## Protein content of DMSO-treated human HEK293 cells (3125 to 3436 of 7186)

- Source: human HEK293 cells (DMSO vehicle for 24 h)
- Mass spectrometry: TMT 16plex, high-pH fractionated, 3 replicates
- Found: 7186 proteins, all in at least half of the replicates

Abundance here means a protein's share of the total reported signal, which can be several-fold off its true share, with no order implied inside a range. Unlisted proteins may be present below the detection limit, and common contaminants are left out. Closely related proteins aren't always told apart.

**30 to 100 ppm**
- ABI2 Abl interactor 2
- ACSS2 Acetyl-coenzyme A synthetase, cytoplasmic
- ACTR1B Beta-centractin
- AFF4 AF4/FMR2 family member 4
- AKAP17A A-kinase anchor protein 17A
- ALG1 Chitobiosyldiphosphodolichol beta-mannosyltransferase
- APTX Aprataxin
- ARHGEF5 Rho guanine nucleotide exchange factor 5
- ARIH2 E3 ubiquitin-protein ligase ARIH2
- ARK2N Protein ARK2N
- ARL2 ADP-ribosylation factor-like protein 2
- ARMC1 Armadillo repeat-containing protein 1
- ARRB2 Beta-arrestin-2
- ASF1A Histone chaperone ASF1A
- ATAD1 Outer mitochondrial transmembrane helix translocase
- ATAD5 ATPase family AAA domain-containing protein 5
- ATG7 Ubiquitin-like modifier-activating enzyme ATG7
- ATP5F1D ATP synthase F(1) complex subunit delta, mitochondrial
- ATP5F1E/ATP5F1EP2 ATP synthase F(1) complex subunit epsilon, mitochondrial
- ATP5MJ ATP synthase F(0) complex subunit j, mitochondrial
- AUP1 Lipid droplet-regulating VLDL assembly factor AUP1
- AURKB Aurora kinase B
- BAG5 BAG family molecular chaperone regulator 5
- BCAS2 Pre-mRNA-splicing factor SPF27
- BDH2 Dehydrogenase/reductase SDR family member 6
- BIRC2 Baculoviral IAP repeat-containing protein 2
- BLVRB Flavin reductase (NADPH)
- BRIP1 Fanconi anemia group J protein
- BRMS1L Breast cancer metastasis-suppressor 1-like protein
- BRPF1 Peregrin
- C1orf198 Uncharacterized protein C1orf198
- C2CD5 C2 domain-containing protein 5
- C5orf22 UPF0489 protein C5orf22
- CADM4 Cell adhesion molecule 4
- CALCOCO2 Calcium-binding and coiled-coil domain-containing protein 2
- CAMK2G Calcium/calmodulin-dependent protein kinase type II subunit gamma
- CAND2 Cullin-associated NEDD8-dissociated protein 2
- CARHSP1 Calcium-regulated heat-stable protein 1
- CASP3 Caspase-3
- CBFB Core-binding factor subunit beta
- CCDC186 Coiled-coil domain-containing protein 186
- CCDC43 Coiled-coil domain-containing protein 43
- CD46 Membrane cofactor protein
- CDCA7L Cell division cycle-associated 7-like protein
- CEP192 Centrosomal protein of 192 kDa
- CEP350 Centrosome-associated protein 350
- CEP41 Centrosomal protein of 41 kDa
- CEP43 Centrosomal protein 43
- CETN3 Centrin-3
- CFAP20 Cilia- and flagella-associated protein 20
- CHD1L Chromodomain-helicase-DNA-binding protein 1-like
- CHLSN Protein cholesin
- CHMP1A Charged multivesicular body protein 1a
- CHMP1B Charged multivesicular body protein 1b
- CIC Protein capicua homolog
- CKS1B Cyclin-dependent kinases regulatory subunit 1
- CMBL Carboxymethylenebutenolidase homolog
- COQ8A Atypical kinase COQ8A, mitochondrial
- COX6B1 Cytochrome c oxidase subunit 6B1
- CRBN Protein cereblon
- CTSZ Cathepsin Z
- CWC25 Pre-mRNA-splicing factor CWC25 homolog
- CYB5R4 Cytochrome b5 reductase 4
- CYP20A1 Cytochrome P450 20A1
- DBI Acyl-CoA-binding protein
- DCUN1D5 DCN1-like protein 5
- DDI2 Protein DDI1 homolog 2
- DERA Deoxyribose-phosphate aldolase
- DHRS7 Dehydrogenase/reductase SDR family member 7
- DIAPH2 Protein diaphanous homolog 2
- DNMBP Dynamin-binding protein
- DOCK11 Dedicator of cytokinesis protein 11
- DRAP1 Dr1-associated corepressor
- DUSP3 Dual specificity protein phosphatase 3
- EMC3 ER membrane protein complex subunit 3
- EMC8 ER membrane protein complex subunit 8
- ENPP1 Ectonucleotide pyrophosphatase/phosphodiesterase family member 1
- EPM2AIP1 EPM2A-interacting protein 1
- EPS8 Epidermal growth factor receptor kinase substrate 8
- EVI5 Ecotropic viral integration site 5 protein homolog
- EXOC6B Exocyst complex component 6B
- EXOSC1 Exosome complex component CSL4
- EXOSC2 Exosome complex component RRP4
- EXOSC3 Exosome complex component RRP40
- EZH2 Histone-lysine N-methyltransferase EZH2
- FAU Ubiquitin-like FUBI-ribosomal protein eS30 fusion protein
- FBXO7 F-box only protein 7
- FOXK2 Forkhead box protein K2
- FSAF1 40S small subunit processome assembly factor 1
- FSD1 Fibronectin type III and SPRY domain-containing protein 1
- GALE UDP-glucose 4-epimerase
- GALM Galactose mutarotase
- GAN Gigaxonin
- GCFC2 Intron Large complex component GCFC2
- GFM2 Ribosome-releasing factor 2, mitochondrial
- GGA2 ADP-ribosylation factor-binding protein GGA2
- GLB1 Beta-galactosidase
- GLE1 mRNA export factor GLE1
- GM2A Ganglioside GM2 activator
- GMNN Geminin
- GMPR2 GMP reductase 2
- GNA11 Guanine nucleotide-binding protein subunit alpha-11
- GOLGA5 Golgin subfamily A member 5
- GPD1L Glycerol-3-phosphate dehydrogenase 1-like protein
- GPRC5A Retinoic acid-induced protein 3
- GPRIN1 G protein-regulated inducer of neurite outgrowth 1
- GSTZ1 Maleylacetoacetate isomerase
- GTF2E1 General transcription factor IIE subunit 1
- GTF2E2 Transcription initiation factor IIE subunit beta
- GTPBP2 GTP-binding protein 2
- H1-2 Histone H1.2
- H3-7 Histone H3-7
- HAUS1 HAUS augmin-like complex subunit 1
- HDGFL3 Hepatoma-derived growth factor-related protein 3
- HINT3 Adenosine 5'-monophosphoramidase HINT3
- HMGN3 High mobility group nucleosome-binding domain-containing protein 3
- HPF1 Histone PARylation factor 1
- HS2ST1 Heparan sulfate 2-O-sulfotransferase 1
- IGBP1 Immunoglobulin-binding protein 1
- INSR Insulin receptor
- INTS13 Integrator complex subunit 13
- IRAK1 Interleukin-1 receptor-associated kinase 1
- ITPK1 Inositol-tetrakisphosphate 1-kinase
- IVD Isovaleryl-CoA dehydrogenase, mitochondrial
- JPT1 Jupiter microtubule associated homolog 1
- KATNA1 Katanin p60 ATPase-containing subunit A1
- KGD4 Alpha-ketoglutarate dehydrogenase component 4
- KIAA0319L Dyslexia-associated protein KIAA0319-like protein
- KIF20A Kinesin-like protein KIF20A
- KLC3 Kinesin light chain 3
- KMT2B Histone-lysine N-methyltransferase 2B
- KMT2D Histone-lysine N-methyltransferase 2D
- KNSTRN Small kinetochore-associated protein
- KPNA1 Importin subunit alpha-5
- LAMP2 Lysosome-associated membrane glycoprotein 2
- LCOR Ligand-dependent corepressor
- LGALS1 Galectin-1
- LIN7C Protein lin-7 homolog C
- LIPA Lysosomal acid lipase/cholesteryl ester hydrolase
- LMAN2L VIP36-like protein
- LRRC1 Leucine-rich repeat-containing protein 1
- LRRC41 Leucine-rich repeat-containing protein 41
- LRRC57 Leucine-rich repeat-containing protein 57
- LRSAM1 E3 ubiquitin-protein ligase LRSAM1
- LYPLA1 Acyl-protein thioesterase 1
- MAEA E3 ubiquitin-protein transferase MAEA
- MAIP1 m-AAA protease-interacting protein 1, mitochondrial
- MAPK13 Mitogen-activated protein kinase 13
- MAPK7 Mitogen-activated protein kinase 7
- MARK1 Serine/threonine-protein kinase MARK1
- MBOAT7 Membrane-bound acylglycerophosphatidylinositol O-acyltransferase MBOAT7
- MCUR1 Mitochondrial calcium uniporter regulator 1
- MED27 Mediator of RNA polymerase II transcription subunit 27
- METTL16 RNA N(6)-adenosine-methyltransferase METTL16
- MINDY3 Ubiquitin carboxyl-terminal hydrolase MINDY-3
- MIX23 Protein MIX23
- MMAB Corrinoid adenosyltransferase MMAB
- MNAT1 CDK-activating kinase assembly factor MAT1
- MORF4L2 Mortality factor 4-like protein 2
- MPHOSPH8 M-phase phosphoprotein 8
- MRPL10 Large ribosomal subunit protein uL10m
- MRPL21 Large ribosomal subunit protein bL21m
- MRPL3 Large ribosomal subunit protein uL3m
- MRPL58 Large ribosomal subunit protein mL62
- MRPS6 Small ribosomal subunit protein bS6m
- MTCL2 Microtubule cross-linking factor 2
- MVD Diphosphomevalonate decarboxylase
- MVK Mevalonate kinase
- NCAPH2 Condensin-2 complex subunit H2
- NDUFA12 NADH dehydrogenase [ubiquinone] 1 alpha subcomplex subunit 12
- NDUFA7 NADH dehydrogenase [ubiquinone] 1 alpha subcomplex subunit 7
- NDUFA8 NADH dehydrogenase [ubiquinone] 1 alpha subcomplex subunit 8
- NDUFS6 NADH dehydrogenase [ubiquinone] iron-sulfur protein 6, mitochondrial
- NFRKB Nuclear factor related to kappa-B-binding protein
- NME3 Nucleoside diphosphate kinase 3
- NOM1 Nucleolar MIF4G domain-containing protein 1
- NR2F2/NR2F1 COUP transcription factor 2
- NSUN5 28S rRNA (cytosine-C(5))-methyltransferase
- NUP35 Nucleoporin NUP35
- NUP43 Nucleoporin Nup43
- ODR4 Protein odr-4 homolog
- OGFR Opioid growth factor receptor
- OSBPL11 Oxysterol-binding protein-related protein 11
- PAAF1 Proteasomal ATPase-associated factor 1
- PACSIN3 Protein kinase C and casein kinase substrate in neurons protein 3
- PCBD1 Pterin-4-alpha-carbinolamine dehydratase
- PCLAF PCNA-associated factor
- PDCD10 Programmed cell death protein 10
- PDE4DIP Myomegalin
- PDPK1/PDPK2P 3-phosphoinositide-dependent protein kinase 1
- PDPR Pyruvate dehydrogenase phosphatase regulatory subunit, mitochondrial
- PDXK Pyridoxal kinase
- PEX3 Peroxisomal biogenesis factor 3
- PGRMC2 Membrane-associated progesterone receptor component 2
- PHAX Phosphorylated adapter RNA export protein
- PHF8 Histone lysine demethylase PHF8
- PHLDB2 Pleckstrin homology-like domain family B member 2
- PI4K2A Phosphatidylinositol 4-kinase type 2-alpha
- PLBD2 Putative phospholipase B-like 2
- POLA2 DNA polymerase alpha subunit B
- POLR1G DNA-directed RNA polymerase I subunit RPA34
- POLR3C DNA-directed RNA polymerase III subunit RPC3
- PPIP5K2 Inositol hexakisphosphate and diphosphoinositol-pentakisphosphate kinase 2
- PPM1A Protein phosphatase 1A
- PPP1CB Serine/threonine-protein phosphatase PP1-beta catalytic subunit
- PPP4C Serine/threonine-protein phosphatase 4 catalytic subunit
- PRCP Lysosomal Pro-X carboxypeptidase
- PRKD2 Serine/threonine-protein kinase D2
- PRKRIP1 PRKR-interacting protein 1
- PRPF38A Pre-mRNA-splicing factor 38A
- PRPF39 Pre-mRNA-processing factor 39
- PRPSAP1 Phosphoribosyl pyrophosphate synthase-associated protein 1
- PRUNE1 Exopolyphosphatase PRUNE1
- PSMF1 Proteasome inhibitor PI31 subunit
- PTBP3 Polypyrimidine tract-binding protein 3
- PTGR1 Prostaglandin reductase 1
- QTRT1 Queuine tRNA-ribosyltransferase catalytic subunit 1
- QTRT2 Queuine tRNA-ribosyltransferase accessory subunit 2
- RAB34 Ras-related protein Rab-34
- RAB5B Ras-related protein Rab-5B
- RAD23A UV excision repair protein RAD23 homolog A
- RAD51AP1 RAD51-associated protein 1
- RALA Ras-related protein Ral-A
- RAPH1 Ras-associated and pleckstrin homology domains-containing protein 1
- RARS2 Probable arginine--tRNA ligase, mitochondrial
- RASA1 Ras GTPase-activating protein 1
- RBPJ Recombining binding protein suppressor of hairless
- RCL1 RNA 3'-terminal phosphate cyclase-like protein
- RER1 Protein RER1
- RFTN1 Raftlin
- RHOG Rho-related GTP-binding protein RhoG
- RIOK1 Serine/threonine-protein kinase RIO1
- RNASEH2A Ribonuclease H2 subunit A
- RNASEH2B Ribonuclease H2 subunit B
- RNASEL 2-5A-dependent ribonuclease
- RNF2 E3 ubiquitin-protein ligase RING2
- RP2 Protein XRP2
- RPA3 Replication protein A 14 kDa subunit
- RPP38 Ribonuclease P protein subunit p38
- RPRD1A Regulation of nuclear pre-mRNA domain-containing protein 1A
- RPS10/RPS10P5 Small ribosomal subunit protein eS10
- RRAS2 Ras-related protein R-Ras2
- RRP7A Ribosomal RNA-processing protein 7 homolog A
- RTTN Rotatin
- RXRB Retinoic acid receptor RXR-beta
- RYBP RING1 and YY1-binding protein
- SEC24B Protein transport protein Sec24B
- SELENOO Protein adenylyltransferase SelO, mitochondrial
- SEPTIN10 Septin-10
- SEPTIN8 Septin-8
- SERF2 Small EDRK-rich factor 2
- SETD2 Histone-lysine N-methyltransferase SETD2
- SH3BGRL Adapter SH3BGRL
- SH3GLB2 Endophilin-B2
- SHROOM2 Protein Shroom2
- SIRT2 NAD-dependent protein deacetylase sirtuin-2
- SLC39A10 Zinc transporter ZIP10
- SLIT2 Slit homolog 2 protein
- SMAP1 Stromal membrane-associated protein 1
- SMAP2 Stromal membrane-associated protein 2
- SMARCB1 SWI/SNF-related matrix-associated actin-dependent regulator of chromatin subfamily B member 1
- SMG5 Nonsense-mediated mRNA decay factor SMG5
- SNF8 Vacuolar-sorting protein SNF8
- SNRNP27 U4/U6.U5 small nuclear ribonucleoprotein 27 kDa protein
- SNRPD1 Small nuclear ribonucleoprotein Sm D1
- SNRPE Small nuclear ribonucleoprotein E
- SPAG7 Sperm-associated antigen 7
- SPDL1 Protein Spindly
- SREK1 Splicing regulatory glutamine/lysine-rich protein 1
- SRPK2 SRSF protein kinase 2
- SRSF10 Serine/arginine-rich splicing factor 10
- TATDN1 Deoxyribonuclease TATDN1
- TBC1D2B TBC1 domain family member 2B
- TBC1D9B TBC1 domain family member 9B
- TBCC Tubulin-specific chaperone C
- TBCEL Tubulin-specific chaperone cofactor E-like protein
- TBP/TBPL2 TATA-box-binding protein
- TCEAL3/TCEAL6/TCEAL5 Transcription elongation factor A protein-like 3
- TDRKH Tudor and KH domain-containing protein
- TMED4 Transmembrane emp24 domain-containing protein 4
- TMEM65 Transmembrane protein 65
- TMOD1 Tropomodulin-1
- TP53RK EKC/KEOPS complex subunit TP53RK
- TRAPPC12 Trafficking protein particle complex subunit 12
- TRIP6 Thyroid receptor-interacting protein 6
- TRMU Mitochondrial tRNA-specific 2-thiouridylase 1
- TRUB1 Pseudouridylate synthase TRUB1
- TTC39C Tetratricopeptide repeat protein 39C
- TTC7B Tetratricopeptide repeat protein 7B
- UBFD1 Ubiquitin domain-containing protein UBFD1
- UBXN6 UBX domain-containing protein 6
- UCK2 Uridine-cytidine kinase 2
- UNC119B Protein unc-119 homolog B
- UNK RING finger protein unkempt homolog
- UQCRFS1/UQCRFS1P1 Cytochrome b-c1 complex subunit Rieske, mitochondrial
- UQCRQ Cytochrome b-c1 complex subunit 8
- VAV2 Guanine nucleotide exchange factor VAV2
- VPS16 Vacuolar protein sorting-associated protein 16 homolog
- VPS28 Vacuolar protein sorting-associated protein 28 homolog
- VPS36 Vacuolar protein-sorting-associated protein 36
- WASF1 Actin-binding protein WASF1
- WDCP WD repeat and coiled-coil-containing protein
- WDFY1 WD repeat and FYVE domain-containing protein 1
- WDR4 tRNA (guanine-N(7)-)-methyltransferase non-catalytic subunit WDR4
- WDSUB1 WD repeat, SAM and U-box domain-containing protein 1
- WIPF2 WAS/WASL-interacting protein family member 2
- YEATS4 YEATS domain-containing protein 4
- ZC2HC1A Zinc finger C2HC domain-containing protein 1A
- ZMYM2 Zinc finger MYM-type protein 2
- ZMYND8 MYND-type zinc finger-containing chromatin reader ZMYND8
- ZNF281 Zinc finger protein 281
- ZSWIM8 Zinc finger SWIM domain-containing protein 8